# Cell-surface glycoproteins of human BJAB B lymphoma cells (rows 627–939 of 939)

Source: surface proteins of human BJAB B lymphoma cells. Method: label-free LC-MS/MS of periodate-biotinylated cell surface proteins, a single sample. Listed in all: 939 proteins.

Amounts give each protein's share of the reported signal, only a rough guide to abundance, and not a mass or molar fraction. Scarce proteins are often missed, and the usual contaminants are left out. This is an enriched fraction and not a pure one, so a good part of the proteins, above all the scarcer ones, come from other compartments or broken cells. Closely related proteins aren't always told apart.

symbol	abundance (ppm)	known location
CDC42	0.96	cell membrane and cytoplasm
RPS3	0.95	cytoplasm and nucleus
ACP1	0.95	cytoplasm
BTN3A2	0.93	cell membrane
NAA15	0.93	cytoplasm and nucleus
KHSRP	0.93	nucleus and cytoplasm
LUC7L3	0.92	nucleus
L1CAM	0.92	cell membrane and cell projection
ATXN10	0.92	cytoplasm and perinuclear region
ORAI1	0.92	cell membrane and basolateral cell membrane
BPNT2	0.91	Golgi
ACO2	0.91	mitochondrion
HSPA1A/HSPA7	0.91	cytoplasm and nucleus
SMC1A	0.9	nucleus and chromosome
FABP5	0.9	cytoplasm and nucleus
SNAP23	0.89	cell membrane and synapse
DNAJC9	0.88	nucleus and cytoplasm
FTH1	0.87	cytoplasm and lysosome
DDR2	0.87	cell membrane
TMEM156	0.86	membrane
PSAT1	0.85	
ADAM9	0.84	cell membrane and secreted
CLEC17A	0.84	membrane
SERPINB9/SERPINI2	0.83	cytoplasm
TPRA1	0.83	membrane
S1PR4	0.82	cell membrane
RPS9	0.82	cytoplasm and nucleus
CNR2	0.82	cell membrane and cell projection
SNRPD2	0.82	cytoplasm and cytosol
IL15RA	0.79	membrane and nucleus
CNN2/CNN3	0.79	
CD300A	0.79	cell membrane
EIF5	0.78	cytoplasm
GNAO1	0.77	cell membrane and membrane
USP5	0.75	cytoplasm and stress granule
CACNA2D1	0.74	membrane and cell membrane
IL4R	0.73	cell membrane and secreted
EFNB2	0.73	cell membrane and cell junction
THOP1	0.72	cytoplasm
ERP29	0.71	endoplasmic reticulum and melanosome
LRRTM4	0.71	cell membrane and postsynaptic cell membrane
ACAT1	0.7	mitochondrion
RAB14	0.7	recycling endosome and early endosome membrane
ICOS	0.7	cell membrane and secreted
SLC15A4	0.68	lysosome and endosome membrane
TGFBR2	0.68	cell membrane and membrane raft
SELPLG	0.67	membrane
MFSD6	0.66	membrane
PRDX5	0.66	mitochondrion and cytoplasm
ERGIC3	0.65	endoplasmic reticulum and Golgi
GCSAM	0.65	cytoplasm and cell membrane
HMOX2	0.64	microsome membrane and endoplasmic reticulum
FGFR1	0.64	cell membrane and nucleus
ANO5	0.63	endoplasmic reticulum and cell membrane
TSPAN4	0.62	cell membrane
PANX1	0.62	cell membrane and endoplasmic reticulum
NPC1	0.62	late endosome membrane and lysosome
ATP1A3	0.62	cell membrane
SLC12A9	0.61	cell membrane and lysosome
ADCY7/ADCY5	0.61	membrane
SCARB2	0.61	lysosome
MATR3	0.6	nucleus
SRSF5	0.6	nucleus
CD72	0.6	membrane
HLA-DMB	0.6	late endosome membrane and lysosome
HLA-DMA	0.59	late endosome membrane and lysosome
DCBLD2	0.59	membrane
ITGA5	0.58	cell membrane and cell junction
TARS1	0.58	cytoplasm
IL12RB1	0.58	membrane
TRPV2	0.58	cell membrane and cytoplasm
SLC9A6	0.58	endosome membrane and recycling endosome membrane
MTCH2	0.58	mitochondrion
CNPY3	0.57	endoplasmic reticulum
PHEX	0.57	cell membrane
HNRNPA1L2	0.56	nucleus and cytoplasm
CSF1	0.55	cell membrane and secreted
VIM	0.55	cytoplasm and cytoskeleton
UQCRC2	0.54	mitochondrion
EFHD1	0.54	mitochondrion
TIMP1	0.53	secreted
NEO1	0.52	cell membrane
TMEM248	0.52	membrane
NT5DC1	0.52	
JUP	0.51	cell junction and adherens junction
GPM6A	0.51	cell membrane and cell projection
MANF	0.5	secreted and endoplasmic reticulum
SIGLEC5/SIGLEC14	0.5	membrane
LRFN4	0.5	membrane
EIF4G2	0.49	
CD244	0.49	membrane and cell membrane
TLN1	0.48	cell projection and ruffle membrane
ENPP4/ENPP7	0.47	cell membrane
PGAP6	0.47	cell membrane and lysosome
B4GALT1	0.47	Golgi and cell membrane
SLCO5A1	0.47	cell membrane
TMEM117	0.47	cell membrane
OXTR	0.46	cell membrane
CTSC	0.46	lysosome
AIFM1	0.46	mitochondrion and cytoplasm
HYOU1	0.45	endoplasmic reticulum
ADGRE2	0.45	cell membrane and cell projection
JAK1	0.44	endomembrane system
UBR4	0.43	cytoplasm and cytoskeleton
CR2	0.43	cell membrane
PRRT3	0.42	membrane
TMC6	0.41	endoplasmic reticulum and Golgi
SDHA	0.41	mitochondrion
SERPINB2	0.41	cytoplasm and secreted
LGALS1	0.41	secreted and extracellular space
IPO7	0.4	cytoplasm and nucleus
PPIG	0.4	nucleus
GSTK1	0.39	peroxisome
DDR1	0.39	cell membrane and secreted
FLRT3/FLRT1	0.38	cell membrane and presynaptic cell membrane
C16orf54	0.38	membrane
TLR10	0.38	membrane
CD1C/CD1A	0.38	cell membrane and endosome membrane
PIK3IP1	0.38	cell membrane
PCCB	0.38	mitochondrion
H1-1/H1-5	0.37	nucleus and chromosome
ATRN	0.37	cell membrane and secreted
ORAI3	0.37	cell membrane
ADAM22	0.36	cell membrane and cell projection
ESYT1	0.36	endoplasmic reticulum and cell membrane
SDC2	0.36	membrane
MGAT1	0.36	Golgi and cytoplasm
GNAL	0.36	cell membrane
ADRB2	0.36	cell membrane and early endosome
GPR174	0.35	cell membrane
ALG6	0.35	endoplasmic reticulum
LRRC8C	0.35	cell membrane and endoplasmic reticulum
PRDX4	0.35	cytoplasm and endoplasmic reticulum
BRD4	0.35	nucleus and chromosome
STK10	0.34	cell membrane
ATP5MF	0.34	mitochondrion
ITGB3	0.33	cell membrane and cell projection
GUSB	0.33	lysosome
TGOLN2	0.32	cell membrane and Golgi
HAVCR2	0.32	cell membrane and cell junction
TNFRSF4	0.32	membrane
SDK2	0.32	cell membrane and synapse
BTN3A3	0.32	cell membrane
TLR6	0.32	cell membrane and cytoplasmic vesicle
PROCR	0.31	membrane
IGF2R	0.31	Golgi and endosome membrane
PDCD1	0.3	cell membrane
STEAP3	0.3	endosome membrane
FZD6	0.3	membrane and cell membrane
GPR183	0.3	cell membrane
INSR/INSRR	0.3	cell membrane and late endosome
ANTXR2	0.29	cell membrane and endoplasmic reticulum
DNAJC3/NUDC	0.29	endoplasmic reticulum
DKC1	0.29	nucleus and nucleolus
MELTF	0.28	cell membrane
GYPA	0.28	cell membrane
GCN1	0.28	cytoplasm
SLC44A1	0.28	cell membrane and mitochondrion
VLDLR	0.28	cell membrane and membrane
PLXNA3	0.28	cell membrane
ITGB7	0.27	cell membrane
CYFIP2	0.27	cytoplasm and nucleus
ANKH	0.27	cell membrane
GALNT1	0.27	Golgi and secreted
CLU	0.26	secreted and cytoplasm
FCRL2	0.26	cell membrane
TPBG	0.26	cell membrane
SEMA7A	0.26	cell membrane
CPOX	0.25	mitochondrion
FCGRT	0.25	cell membrane and endosome membrane
ATP7B	0.24	Golgi and late endosome
ULBP1	0.24	cell membrane and endoplasmic reticulum
TMEM63A	0.24	lysosome and early endosome membrane
MICB	0.24	cell membrane
PIEZO1	0.24	endoplasmic reticulum and cell membrane
RNH1	0.23	cytoplasm and nucleus
SLC4A1	0.23	cell membrane and basolateral cell membrane
IL18R1	0.23	membrane
PCYOX1	0.23	lysosome
CD109	0.22	cell membrane
ATP2B1	0.22	cell membrane and basolateral cell membrane
LILRB4	0.22	cell membrane
ARL6IP4	0.22	nucleus and nucleolus
BRD2	0.21	nucleus and chromosome
KYNU	0.21	cytoplasm and cytosol
U2AF2	0.2	nucleus
LRIG1	0.2	cell membrane
HUWE1	0.2	cytoplasm and nucleus
ACSL4	0.2	mitochondrion and peroxisome
VPS13A	0.2	mitochondrion and endoplasmic reticulum
MFAP3/MFAP3L	0.19	cell membrane
CPM	0.19	cell membrane
TMC8	0.18	endoplasmic reticulum and Golgi
IL3RA	0.18	cell membrane
PVR	0.17	cell membrane and secreted
IL1RAP	0.17	cell membrane and secreted
FSCN1	0.17	cytoplasm and cytosol
PTGER4	0.16	cell membrane
LRP8	0.16	cell membrane and secreted
NCKAP1L	0.16	cell membrane and cytoplasm
ITGB5	0.16	cell membrane
BTN3A1/BTN1A1	0.16	cell membrane
ABCB4	0.15	cell membrane and apical cell membrane
ROR1/ROR2	0.15	membrane and cell projection
GPR34	0.15	cell membrane
SLC7A7	0.15	basolateral cell membrane
DPP4	0.15	secreted and cell membrane
ELFN1/ELFN2	0.14	membrane and cell projection
IL6ST	0.14	cell membrane and secreted
ACAA2	0.14	mitochondrion
CD274	0.14	cell membrane and early endosome membrane
KCNA1/KCNA10	0.14	cell membrane and membrane
GPR15	0.13	cell membrane
KIR3DL1/KIR3DS1/KIR2DS2/…	0.13	cell membrane
C3	0.13	secreted and cell surface
DCBLD1	0.13	membrane
IGSF3	0.12	membrane
HLA-DOB	0.12	endosome membrane and lysosome
GPR132	0.11	cell membrane
MAN2A1	0.11	Golgi
LAX1	0.11	cell membrane
C1orf162	0.11	membrane
MERTK	0.1	cell membrane
CD226	0.1	cell membrane
PDCD1LG2	0.099	secreted and endomembrane system
MFSD2A	0.098	cell membrane and endoplasmic reticulum
NIBAN3	0.097	
SLCO2B1	0.095	cell membrane and basal cell membrane
SEMA4C	0.095	postsynaptic density membrane and cytoplasmic vesicle
LAP3	0.092	cytoplasm
SRGN	0.091	cytoplasmic granule and cytolytic granule
SLC7A11	0.09	cell membrane and cell projection
DPEP2	0.089	membrane
TIGIT	0.088	cell membrane
RNF149	0.085	membrane
STRA6	0.078	cell membrane
SCIMP	0.071	cell membrane and cytoplasmic vesicle
ADCY9	0.068	cell membrane
MOGS	0.067	endoplasmic reticulum
PLXNB1	0.066	cell membrane and secreted
CHL1	0.066	cell membrane and secreted
TNFRSF17	0.065	cell membrane and endomembrane system
ABCA7	0.065	cell membrane and Golgi
ICAM5	0.064	membrane
FGR	0.063	cell membrane and cell projection
CYSLTR1	0.063	cell membrane
EPB41	0.06	cytoplasm and cytoskeleton
CD200R1	0.057	cell membrane and secreted
TCAF2	0.054	cell membrane
CXCL16	0.052	cell membrane and secreted
ANO9	0.051	cell membrane and endoplasmic reticulum
PRPF40A	0.046	nucleus
SLC22A5	0.045	cell membrane and apical cell membrane
IL2RB	0.043	cell membrane
CCR6	0.042	cell membrane and cell surface
TLR1	0.042	cell membrane and cytoplasmic vesicle
LRRN1	0.04	membrane
NOTCH1	0.039	cell membrane and late endosome membrane
IL17RA	0.039	cell membrane and secreted
SERPINA3	0.038	secreted
TLR9	0.038	endoplasmic reticulum and early endosome membrane
ATP11A	0.034	cell membrane and early endosome
FZD1	0.033	cell membrane
ALOX5	0.031	cytoplasm and nucleus
FLT3/PDGFRB	0.027	membrane and endoplasmic reticulum
MDN1	0.026	nucleus and nucleolus
RELL1	0.025	cell membrane
PTPRD/PTPRF	0.024	membrane
ERAP2	0.024	endoplasmic reticulum
HLA-F	0.023	cell membrane and early endosome membrane
MARCKS	0.023	cell membrane and cytoplasm
CXCR4	0.021	cell membrane and cell junction
TFPI	0.021	secreted and microsome membrane
NT5E	0.02	cell membrane
JAM3	0.018	cell membrane and cell junction
PTPRO	0.017	membrane
SLC12A7	0.017	cell membrane
RANBP6	0.017	cytoplasm and nucleus
IGF1R	0.016	cell membrane
NLGN1	0.015	cell membrane and postsynaptic density
LPAR2	0.015	cell surface and cell membrane
IL1R2	0.013	secreted and cell membrane
ITGA9	0.013	membrane
TNFRSF8	0.011	cell membrane and cytoplasm
IGFLR1	0.0099	cell membrane
ESD	0.0089	cytoplasm and cytoplasmic vesicle
LILRA1	0.0081	membrane
TNFRSF11A	0.0081	cell membrane and membrane raft
P2RY14	0.0078	cell membrane
CRTAM	0.0072	cell membrane
DOCK2	0.0069	endomembrane system and cytoplasm
FAH	0.0065	
KIR3DL2	0.0064	cell membrane
GPA33	0.0063	membrane
NRP1	0.0062	secreted and mitochondrion
ATM	0.0057	nucleus and cytoplasmic vesicle
TNFRSF13B	0.0053	membrane
NRCAM	0.0046	cell membrane and cell projection
MRC2	0.0042	membrane
LILRB2/LILRA4/LILRB5	0.0041	cell membrane
COL1A1	0.0034	secreted and extracellular space
COL3A1	0.0028	secreted and extracellular space
APP	0.0025	cell membrane and membrane
FFAR2	0.0024	cell membrane
NOP58	0.0016	nucleus and nucleolus
DSC2	0.0014	cell membrane and cell junction
CD28	0.0014	cell membrane and cell surface
IL2RA	0.0014	membrane
P2RX7	0.00052	cell membrane
ABCA3	0.00028	endosome and multivesicular body membrane
LILRB3	0.00024	cell membrane
MOXD1	0.00019	endoplasmic reticulum
DOCK10	0.000014	nucleus and cytoplasm